== Cation transporting ATPase (catp-3) in Caenorhabditis elegans ==

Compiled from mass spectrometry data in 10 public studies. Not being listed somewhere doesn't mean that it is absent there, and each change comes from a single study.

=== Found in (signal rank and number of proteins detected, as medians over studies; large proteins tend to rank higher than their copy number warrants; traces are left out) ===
adult worm | rank 760 of 2100 (1 study)
young adult | rank 2500 of 5400 (1 study)
whole organism | rank 2100 of 3200 (1 study)

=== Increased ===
adult day 5 vs adult day 1 — single whole adult Caenorhabditis elegans worms — 1.9× (n=11)
UV-B (60 mJ/cm2, 6 h) vs mock treatment — whole L1 larvae of Caenorhabditis elegans (wild type N2) — 3.5× (n=5)
UV-B (60 mJ/cm2, 6 h) vs mock treatment — whole L1 larvae of Caenorhabditis elegans lin-52(n771) mutants — 9.1× (n=5)
day 6 vs day 0, wild type — insoluble protein aggregates from Caenorhabditis elegans — 3.2× (n=3)
added Sip1 vs no added chaperone — soluble fraction of lysate from non-synchronized hsp-17 deletion Caenorhabditis elegans heated at 37 °C — 2.6× (n=4)
day 5 vs day 1 of adulthood, wild type — whole adult C. elegans worms — 1.9× (n=4)
day 15 vs day 1 of adulthood, wild type — whole adult C. elegans worms — 2.5× (n=4)
adult day 12 vs adult day 2, both control RNAi — whole adult Caenorhabditis elegans worms fed E. coli HT115 — 2.6× (n=5)
cisplatin (300 ug/ml, 6 h) vs untreated — 1-day-old adult Caenorhabditis elegans wild-type worms — 8× (n=4)

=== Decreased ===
adult day 10 vs adult day 5 — single whole adult Caenorhabditis elegans worms — 5.1× (n=10)
lin-52(n771) mutant vs wild type, both mock-treated — whole L1 larvae of Caenorhabditis elegans — 4.9× (n=5)
200 µg/mL silica nanoparticles vs water mock control — whole 4-day-old adult Caenorhabditis elegans EG1285 unc-47p::GFP GABAergic reporter worms — 1.8× (n=6)

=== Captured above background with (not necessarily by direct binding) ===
SUTU-7::TurboID pull-down vs rab-3 promoter TurboID control pull-down — streptavidin pull-downs from whole-worm lysates of Caenorhabditis elegans — quantified only in SUTU-7 TurboID (n=3)
SUTU-7::TurboID pull-down in maco-1 mutant vs SEC-61.B TurboID control — streptavidin pull-downs of biotinylated proteins from whole L4/young adult Caenorhabditis elegans MP3 strain — 7× (n=3)